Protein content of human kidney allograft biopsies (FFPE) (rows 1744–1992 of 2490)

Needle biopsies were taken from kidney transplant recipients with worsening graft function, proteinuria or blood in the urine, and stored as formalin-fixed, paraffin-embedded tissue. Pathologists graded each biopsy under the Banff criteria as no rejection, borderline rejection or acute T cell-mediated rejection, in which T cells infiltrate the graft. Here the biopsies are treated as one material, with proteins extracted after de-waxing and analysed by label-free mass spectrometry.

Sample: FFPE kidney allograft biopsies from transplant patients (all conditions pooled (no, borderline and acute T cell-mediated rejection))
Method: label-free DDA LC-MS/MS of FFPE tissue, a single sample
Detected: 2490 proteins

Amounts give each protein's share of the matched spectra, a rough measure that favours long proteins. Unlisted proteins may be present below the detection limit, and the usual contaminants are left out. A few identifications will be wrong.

RAB5A Ras-related protein Rab-5A; 61 ppm
EIF3A Eukaryotic translation initiation factor 3 subunit A; 61 ppm
RBPMS RNA-binding protein with multiple splicing; 61 ppm
SPP2 Secreted phosphoprotein 24; 61 ppm
CRKL Crk-like protein; 61 ppm
BTD Biotinidase; 61 ppm
RNASET2 Ribonuclease T2; 61 ppm
NDUFB6 NADH dehydrogenase [ubiquinone] 1 beta subcomplex subunit 6; 61 ppm
CLUH Clustered mitochondria protein homolog; 61 ppm
MAPK3 Mitogen-activated protein kinase 3; 61 ppm
ITGA6 Integrin alpha-6; 61 ppm
GFPT1 Glutamine--fructose-6-phosphate aminotransferase [isomerizing] 1; 61 ppm
NEU1 Sialidase-1; 61 ppm
WDR77 Methylosome protein WDR77; 61 ppm
TUBB3 Tubulin beta-3 chain; 59 ppm
FDXR NADPH:adrenodoxin oxidoreductase, mitochondrial; 59 ppm
SLC22A11 Solute carrier family 22 member 11; 59 ppm
GMPPB Mannose-1-phosphate guanylyltransferase catalytic subunit beta; 59 ppm
CLTRN Collectrin; 59 ppm
SYNGR2 Synaptogyrin-2; 59 ppm
THEM6 Protein THEM6; 59 ppm
MLYCD Malonyl-CoA decarboxylase, mitochondrial; 59 ppm
LMNB1 Lamin-B1; 59 ppm
RPRD1B Regulation of nuclear pre-mRNA domain-containing protein 1B; 59 ppm
ANK3 Ankyrin-3; 59 ppm
CRIP1 Cysteine-rich protein 1; 59 ppm
SEC13 Protein SEC13 homolog; 59 ppm
MCTS1 Malignant T-cell-amplified sequence 1; 59 ppm
ACAD10 Acyl-CoA dehydrogenase family member 10; 59 ppm
MISP3 Uncharacterized protein MISP3; 59 ppm
MYG1 MYG1 exonuclease; 59 ppm
ATL3 Atlastin-3; 59 ppm
TOR1AIP1 Torsin-1A-interacting protein 1; 59 ppm
BDH1 D-beta-hydroxybutyrate dehydrogenase, mitochondrial; 59 ppm
RPA3 Replication protein A 14 kDa subunit; 59 ppm
NMT1 Glycylpeptide N-tetradecanoyltransferase 1; 59 ppm
PGLYRP2 N-acetylmuramoyl-L-alanine amidase; 59 ppm
MIX23 Protein MIX23; 59 ppm
VPS4B Vacuolar protein sorting-associated protein 4B; 59 ppm
RALA Ras-related protein Ral-A; 59 ppm
SORBS3 Vinexin; 57 ppm
UFC1 Ubiquitin-fold modifier-conjugating enzyme 1; 57 ppm
TP53I3 Quinone oxidoreductase PIG3; 57 ppm
COQ8A Atypical kinase COQ8A, mitochondrial; 57 ppm
HDAC6 Protein deacetylase HDAC6; 57 ppm
HLA-DQB1 HLA class II histocompatibility antigen, DQ beta 1 chain; 57 ppm
GART Trifunctional purine biosynthetic protein adenosine-3; 57 ppm
CAVIN3 Caveolae-associated protein 3; 57 ppm
MRPL17 Large ribosomal subunit protein bL17m; 57 ppm
ATP6AP1 V-type proton ATPase subunit S1; 57 ppm
AQP1 Aquaporin-1; 57 ppm
STAU1 Double-stranded RNA-binding protein Staufen homolog 1; 57 ppm
IGHV3-23 Immunoglobulin heavy variable 3-23; 57 ppm
CDH1 Cadherin-1; 57 ppm
PGAM5 Serine/threonine-protein phosphatase PGAM5, mitochondrial; 57 ppm
MFF Mitochondrial fission factor; 57 ppm
THUMPD1 THUMP domain-containing protein 1; 57 ppm
EPDR1 Mammalian ependymin-related protein 1; 57 ppm
SERPINF2 Alpha-2-antiplasmin; 57 ppm
FKBP5 Peptidyl-prolyl cis-trans isomerase FKBP5; 54 ppm
CYP27A1 Sterol 26-hydroxylase, mitochondrial; 54 ppm
PRKAG1 5'-AMP-activated protein kinase subunit gamma-1; 54 ppm
AMT Aminomethyltransferase, mitochondrial; 54 ppm
MYL2 Myosin regulatory light chain 2, ventricular/cardiac muscle isoform; 54 ppm
CKMT2 Creatine kinase S-type, mitochondrial; 54 ppm
CD5L CD5 antigen-like; 54 ppm
NUTF2 Nuclear transport factor 2; 54 ppm
WASF2 Actin-binding protein WASF2; 54 ppm
PUS1 Pseudouridylate synthase 1 homolog; 54 ppm
TNNC2 Troponin C, skeletal muscle; 54 ppm
CA3 Carbonic anhydrase 3; 54 ppm
PECR Peroxisomal trans-2-enoyl-CoA reductase; 54 ppm
DNAJA3 DnaJ homolog subfamily A member 3, mitochondrial; 54 ppm
MRPS31 Small ribosomal subunit protein mS31; 54 ppm
RETSAT All-trans-retinol 13,14-reductase; 54 ppm
MTHFS 5-formyltetrahydrofolate cyclo-ligase; 54 ppm
SF3B4 Splicing factor 3B subunit 4; 54 ppm
OCIAD1 OCIA domain-containing protein 1; 54 ppm
COX20 Cytochrome c oxidase assembly protein COX20, mitochondrial; 54 ppm
ACBD5 Acyl-CoA-binding domain-containing protein 5; 54 ppm
PLEKHO2 Pleckstrin homology domain-containing family O member 2; 54 ppm
PHPT1 14 kDa phosphohistidine phosphatase; 54 ppm
CZIB CXXC motif containing zinc binding protein; 54 ppm
MRPS2 Small ribosomal subunit protein uS2m; 54 ppm
TMED4 Transmembrane emp24 domain-containing protein 4; 54 ppm
DCTN2 Dynactin subunit 2; 54 ppm
FMOD Fibromodulin; 54 ppm
DHRS7 Dehydrogenase/reductase SDR family member 7; 52 ppm
AP1B1 AP-1 complex subunit beta-1; 52 ppm
NSUN2 RNA cytosine C(5)-methyltransferase NSUN2; 52 ppm
PALM Paralemmin-1; 52 ppm
DNAJB11 DnaJ homolog subfamily B member 11; 52 ppm
NDUFAF4 NADH dehydrogenase [ubiquinone] 1 alpha subcomplex assembly factor 4; 52 ppm
ISYNA1 Inositol-3-phosphate synthase 1; 52 ppm
TACO1 Translational activator of cytochrome c oxidase 1; 52 ppm
CHCHD1 Small ribosomal subunit protein mS37; 52 ppm
GIPC1 PDZ domain-containing protein GIPC1; 52 ppm
PFKFB2 6-phosphofructo-2-kinase/fructose-2,6-bisphosphatase 2; 52 ppm
GCHFR GTP cyclohydrolase 1 feedback regulatory protein; 52 ppm
USP10 Ubiquitin carboxyl-terminal hydrolase 10; 52 ppm
MRPL3 Large ribosomal subunit protein uL3m; 52 ppm
BANF1 Barrier-to-autointegration factor; 52 ppm
GSTM4 Glutathione S-transferase Mu 4; 52 ppm
PIP4K2C Phosphatidylinositol 5-phosphate 4-kinase type-2 gamma; 52 ppm
PSMF1 Proteasome inhibitor PI31 subunit; 52 ppm
ACAD9 Complex I assembly factor ACAD9, mitochondrial; 52 ppm
TRMT112 Multifunctional methyltransferase subunit TRM112-like protein; 52 ppm
MTRES1 Mitochondrial transcription rescue factor 1; 52 ppm
PDP1 [Pyruvate dehydrogenase [acetyl-transferring]]-phosphatase 1, mitochondrial; 52 ppm
RNPS1 RNA-binding protein with serine-rich domain 1; 52 ppm
TRAPPC3 Trafficking protein particle complex subunit 3; 52 ppm
SLC22A2 Solute carrier family 22 member 2; 52 ppm
NCSTN Nicastrin; 52 ppm
SLC17A3 Sodium-dependent phosphate transport protein 4; 52 ppm
ALDH18A1 Delta-1-pyrroline-5-carboxylate synthase; 50 ppm
EIF3K Eukaryotic translation initiation factor 3 subunit K; 50 ppm
PHYH Phytanoyl-CoA dioxygenase, peroxisomal; 50 ppm
FREM2 FRAS1-related extracellular matrix protein 2; 50 ppm
MYH2 Myosin-2; 50 ppm
AMDHD2 N-acetylglucosamine-6-phosphate deacetylase; 50 ppm
CHMP4B Charged multivesicular body protein 4b; 50 ppm
GPNMB Transmembrane glycoprotein NMB; 50 ppm
PTPRCAP Protein tyrosine phosphatase receptor type C-associated protein; 50 ppm
AEBP1 Adipocyte enhancer-binding protein 1; 50 ppm
PSMD14 26S proteasome non-ATPase regulatory subunit 14; 50 ppm
BAG2 BAG family molecular chaperone regulator 2; 50 ppm
PSMD8 26S proteasome non-ATPase regulatory subunit 8; 50 ppm
JPT2 Jupiter microtubule associated homolog 2; 50 ppm
MICOS13 MICOS complex subunit MIC13; 50 ppm
PDK2 [Pyruvate dehydrogenase (acetyl-transferring)] kinase isozyme 2, mitochondrial; 50 ppm
EIF6 Eukaryotic translation initiation factor 6; 50 ppm
ENPP1 Ectonucleotide pyrophosphatase/phosphodiesterase family member 1; 50 ppm
AP1M1 AP-1 complex subunit mu-1; 50 ppm
RAP1A Ras-related protein Rap-1A; 50 ppm
MRPL44 Large ribosomal subunit protein mL44; 50 ppm
FMR1 Fragile X messenger ribonucleoprotein 1; 50 ppm
TIAL1 Nucleolysin TIAR; 50 ppm
ARCN1 Coatomer subunit delta; 50 ppm
UBE2L6 Ubiquitin/ISG15-conjugating enzyme E2 L6; 47 ppm
C1QC Complement C1q subcomponent subunit C; 47 ppm
DBT Lipoamide acyltransferase component of branched-chain alpha-keto acid dehydrogenase complex, mitochondrial; 47 ppm
L3HYPDH Trans-3-hydroxy-L-proline dehydratase; 47 ppm
ELOC Elongin-C; 47 ppm
SETD3 Actin-histidine N-methyltransferase; 47 ppm
NDUFA11 NADH dehydrogenase [ubiquinone] 1 alpha subcomplex subunit 11; 47 ppm
PGPEP1 Pyroglutamyl-peptidase 1; 47 ppm
PIN1 Peptidyl-prolyl cis-trans isomerase NIMA-interacting 1; 47 ppm
COMMD10 COMM domain-containing protein 10; 47 ppm
COQ9 Ubiquinone biosynthesis protein COQ9, mitochondrial; 47 ppm
GALNS N-acetylgalactosamine-6-sulfatase; 47 ppm
EVL Ena/VASP-like protein; 47 ppm
AP2A2 AP-2 complex subunit alpha-2; 47 ppm
SF3A3 Splicing factor 3A subunit 3; 47 ppm
MMP9 Matrix metalloproteinase-9; 47 ppm
XYLB Xylulose kinase; 47 ppm
ACOT7 Cytosolic acyl coenzyme A thioester hydrolase; 47 ppm
GSTZ1 Maleylacetoacetate isomerase; 47 ppm
AGA N(4)-(beta-N-acetylglucosaminyl)-L-asparaginase; 47 ppm
PLEK Pleckstrin; 47 ppm
MRPL16 Large ribosomal subunit protein uL16m; 47 ppm
PTPN6 Tyrosine-protein phosphatase non-receptor type 6; 47 ppm
MAVS Mitochondrial antiviral-signaling protein; 45 ppm
P0DOX7 Immunoglobulin kappa light chain; 45 ppm
SBDS Ribosome maturation protein SBDS; 45 ppm
COQ5 2-methoxy-6-polyprenyl-1,4-benzoquinol methylase, mitochondrial; 45 ppm
ISG20 Interferon-stimulated gene 20 kDa protein; 45 ppm
PALM3 Paralemmin-3; 45 ppm
AKR1C2 Aldo-keto reductase family 1 member C2; 45 ppm
SLC25A20 Mitochondrial carnitine/acylcarnitine carrier protein; 45 ppm
ITIH5 Inter-alpha-trypsin inhibitor heavy chain H5; 45 ppm
PFDN1 Prefoldin subunit 1; 45 ppm
MRPS21 Small ribosomal subunit protein bS21m; 45 ppm
BCL2L1 Bcl-2-like protein 1; 45 ppm
SH3GLB1 Endophilin-B1; 45 ppm
APIP Methylthioribulose-1-phosphate dehydratase; 45 ppm
THSD4 Thrombospondin type-1 domain-containing protein 4; 45 ppm
UPF1 Regulator of nonsense transcripts 1; 45 ppm
XPNPEP1 Xaa-Pro aminopeptidase 1; 45 ppm
ILVBL 2-hydroxyacyl-CoA lyase 2; 45 ppm
EFEMP2 EGF-containing fibulin-like extracellular matrix protein 2; 45 ppm
FN3KRP Ketosamine-3-kinase; 45 ppm
FASN Fatty acid synthase; 45 ppm
NEGR1 Neuronal growth regulator 1; 45 ppm
NCLN BOS complex subunit NCLN; 45 ppm
MYEF2 Myelin expression factor 2; 45 ppm
DGLUCY D-glutamate cyclase, mitochondrial; 45 ppm
PML Protein PML; 45 ppm
LRBA Lipopolysaccharide-responsive and beige-like anchor protein; 45 ppm
RCN2 Reticulocalbin-2; 45 ppm
PTPN1 Tyrosine-protein phosphatase non-receptor type 1; 45 ppm
AP1S1 AP-1 complex subunit sigma-1A; 45 ppm
CAVIN1 Caveolae-associated protein 1; 45 ppm
MRPS17 Small ribosomal subunit protein uS17m; 42 ppm
TRADD Tumor necrosis factor receptor type 1-associated DEATH domain protein; 42 ppm
TIMM50 Mitochondrial import inner membrane translocase subunit TIM50; 42 ppm
MRPL2 Large ribosomal subunit protein uL2m; 42 ppm
EIF3M Eukaryotic translation initiation factor 3 subunit M; 42 ppm
AAMDC Mth938 domain-containing protein; 42 ppm
MRPL27 Large ribosomal subunit protein bL27m; 42 ppm
MRC2 C-type mannose receptor 2; 42 ppm
ADD3 Gamma-adducin; 42 ppm
CAMK2G Calcium/calmodulin-dependent protein kinase type II subunit gamma; 42 ppm
UBA5 Ubiquitin-like modifier-activating enzyme 5; 42 ppm
CCS Copper chaperone for superoxide dismutase; 42 ppm
HSPA2 Heat shock-related 70 kDa protein 2; 42 ppm
PGM5 Phosphoglucomutase-like protein 5; 42 ppm
SPCS2 Signal peptidase complex subunit 2; 42 ppm
SRPRB Signal recognition particle receptor subunit beta; 42 ppm
SDF2L1 Stromal cell-derived factor 2-like protein 1; 42 ppm
LSP1 Lymphocyte-specific protein 1; 42 ppm
PRXL2A Peroxiredoxin-like 2A; 42 ppm
PRKAA1 5'-AMP-activated protein kinase catalytic subunit alpha-1; 42 ppm
TBXAS1 Thromboxane-A synthase; 42 ppm
CAV1 Caveolin-1; 42 ppm
AIF1L Allograft inflammatory factor 1-like; 42 ppm
CAMP Cathelicidin antimicrobial peptide; 42 ppm
RMDN3 Regulator of microtubule dynamics protein 3; 42 ppm
MCRIP1 Mapk-regulated corepressor-interacting protein 1; 40 ppm
TAPBP Tapasin; 40 ppm
COQ6 Ubiquinone biosynthesis monooxygenase COQ6, mitochondrial; 40 ppm
SDC1 Syndecan-1; 40 ppm
AP2S1 AP-2 complex subunit sigma; 40 ppm
MRPL14 Large ribosomal subunit protein uL14m; 40 ppm
MRPL4 Large ribosomal subunit protein uL4m; 40 ppm
ATG3 Ubiquitin-like-conjugating enzyme ATG3; 40 ppm
STRAP Serine-threonine kinase receptor-associated protein; 40 ppm
UPB1 Beta-ureidopropionase; 40 ppm
PLBD1 Phospholipase B-like 1; 40 ppm
TRAPPC2B Trafficking protein particle complex subunit 2B; 40 ppm
IMPDH2 Inosine-5'-monophosphate dehydrogenase 2; 40 ppm
HPGD 15-hydroxyprostaglandin dehydrogenase [NAD(+)]; 40 ppm
RGN Regucalcin; 40 ppm
COPS6 COP9 signalosome complex subunit 6; 40 ppm
RAB11FIP5 Rab11 family-interacting protein 5; 40 ppm
HACD3 Very-long-chain (3R)-3-hydroxyacyl-CoA dehydratase 3; 40 ppm
VPS26B Vacuolar protein sorting-associated protein 26B; 38 ppm
C8A Complement component C8 alpha chain; 38 ppm
ERH Enhancer of rudimentary homolog; 38 ppm
MAIP1 m-AAA protease-interacting protein 1, mitochondrial; 38 ppm
DNAJC8 DnaJ homolog subfamily C member 8; 38 ppm
UBE2I SUMO-conjugating enzyme UBC9; 38 ppm
C5 Complement C5; 38 ppm
NHERF2 Na(+)/H(+) exchange regulatory cofactor NHE-RF2; 38 ppm
MCAT Malonyl-CoA-acyl carrier protein transacylase, mitochondrial; 38 ppm
PURB Transcriptional regulator protein Pur-beta; 38 ppm
NFS1 Cysteine desulfurase; 38 ppm
UGT1A6 UDP-glucuronosyltransferase 1A6; 38 ppm
TUBAL3 Tubulin alpha chain-like 3; 38 ppm
ARSB Arylsulfatase B; 38 ppm